Escherichia coli Uncharacterized protein YbjX (ybjX) [P75829]

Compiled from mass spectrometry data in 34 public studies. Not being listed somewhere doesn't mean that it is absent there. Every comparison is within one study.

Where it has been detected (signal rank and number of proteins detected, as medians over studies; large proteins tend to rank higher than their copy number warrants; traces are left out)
  cultured cells (Escherichia coli with Escherichia phage hildybeyeler) | rank 780 of 2400 (1 study)
  cultured cells | rank 800 of 1900 (25 studies, middle half 610 to 980)

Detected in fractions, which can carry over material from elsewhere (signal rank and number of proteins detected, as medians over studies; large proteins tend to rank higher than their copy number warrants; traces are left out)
  cultured cells, membrane vesicles, gradient fraction 4 | rank 190 of 2000 (1 study)
  cultured cells, membrane vesicles, gradient fraction 3 | rank 170 of 1600 (1 study)
  cultured cells, membrane vesicles, gradient fraction 2 | rank 130 of 760 (1 study)
  cultured cells, membrane vesicles, gradient fraction 5 | rank 220 of 2000 (1 study)
  cultured cells, membrane vesicles, gradient fraction 6 | rank 280 of 2000 (1 study)
  cultured cells, membranes | rank 350 of 2000 (1 study)
  cultured cells, membrane vesicles, gradient fraction 7 | rank 390 of 2000 (1 study)
  cultured cells, membrane vesicles, gradient fraction 11 | rank 410 of 1900 (1 study)
  cultured cells, membrane vesicles, gradient fraction 8 | rank 520 of 2000 (1 study)

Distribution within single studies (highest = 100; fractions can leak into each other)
  fractions of cultured cells: membrane vesicles, gradient fraction 4 100, membrane vesicles, gradient fraction 3 100, membrane vesicles, gradient fraction 2 83, membrane vesicles, gradient fraction 5 82, down to membrane vesicles 31

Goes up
  TMN vs water control — biofilms of Escherichia coli strain Ec223 — 2.1x (n=4)
  dnaKJ and lon deletion vs wild type — Escherichia coli MG1655 cells grown in LB — 2x (n=2)
  CP4-57 prophage deletion vs wild type, mid-log in LB — Escherichia coli MG1655 cultures — 1.6x (n=3)
  ssrA deletion vs wild type, mid-log in LB — Escherichia coli MG1655 cultures — 1.6x (n=3)
  45 min outgrowth vs stationary phase (0 min) — Escherichia coli K-12 cells growing in LB — 12x (n=2)
  90 min outgrowth vs stationary phase (0 min) — Escherichia coli K-12 cells growing in LB — 10x (n=2)
  miaA deletion vs wild type — extraintestinal pathogenic Escherichia coli strain UTI89 grown in LB to mid-log phase — 1.6x (n=3)
  sdsR deletion vs wild type — Escherichia coli K-12 MG1655 cells grown in Gutnick minimal medium and nitrogen-starved for 24 h — 1.5x (n=3)
  hfq deletion vs wild type — Escherichia coli K-12 MG1655 cells grown in Gutnick minimal medium and nitrogen-starved for 24 h — 2.1x (n=3)
  lon E240K suppressor vs rnpA49 parent, both at 30 C — Escherichia coli K-12 MG1655 cultures — 1.5x (n=2)
  lon E240K suppressor vs rnpA49 parent, both at 40 C — Escherichia coli K-12 MG1655 cultures — 2.1x (n=2)
  5x rnpA49 amplification vs rnpA49 parent, both at 40 C — Escherichia coli K-12 MG1655 cultures — 1.7x (n=2)
  tusA deletion vs wild type — Escherichia coli BW25113 cells grown anaerobically in LB with nitrate — 2.8x (n=3)
  mnmA deletion vs wild type — Escherichia coli BW25113 cells grown anaerobically in LB with nitrate — 1.8x (n=3)
  glucose plus casamino acids vs glucose only, wild type — Escherichia coli BW25113 cells grown in M9 minimal medium — 1.9x (n=3)

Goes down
  L31 deletion vs wild type — Escherichia coli K-12 MG1655 cells — 1.5x (n=3)
  editing-deficient IleRS vs wild-type IleRS, both with clpB deletion and valine added — Escherichia coli K-12 cells — 3.3x (n=4)
  editing-deficient IleRS vs wild-type IleRS, both with clpB deletion and norvaline added — Escherichia coli K-12 cells — 2.1x (n=4)
  valine added vs no addition, editing-deficient IleRS with clpB deletion — Escherichia coli K-12 cells — 3.4x (n=4)
  norvaline added vs no addition, editing-deficient IleRS with clpB deletion — Escherichia coli K-12 cells — 2.7x (n=4); this study has 2 more such comparisons
  fur deletion vs wild type, aerobic growth — Escherichia coli K-12 MG1655 cells grown in MOPS glucose minimal medium — 1.5x (n=3)
  aerobic vs anaerobic growth, wild type — Escherichia coli K-12 MG1655 cells grown in MOPS glucose minimal medium — 1.8x (n=3)
  carbon starvation (4 h in M9 salts without carbon) vs exponential growth in LB — Escherichia coli K-12 cultures grown in LB — 5.4x (n=2)
  exponential phase vs lag phase — Escherichia coli K-12 DH5α cells grown in M9LB medium — 1.5x (n=3)
  early stationary phase vs exponential phase — Escherichia coli K-12 DH5α cells grown in M9LB medium — 1.9x (n=3)
  early stationary phase vs exponential phase — OOPS interphase (protein-RNA adducts) from UV-cross-linked Escherichia coli K-12 DH5α cells grown in M9LB medium — 1.3x (n=3)
  2,2'-dipyridyl (iron chelation) vs no chelator, in tusA deletion — Escherichia coli BW25113 cells grown anaerobically in LB with nitrate — 2.4x (n=3)

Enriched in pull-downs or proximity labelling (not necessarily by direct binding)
  RpoB-SPA pull-down vs untagged K12 mock pull-down — anti-FLAG pull-downs from Escherichia coli K12 lysate with TEV elution — 5.2x (n=3, technical repeats)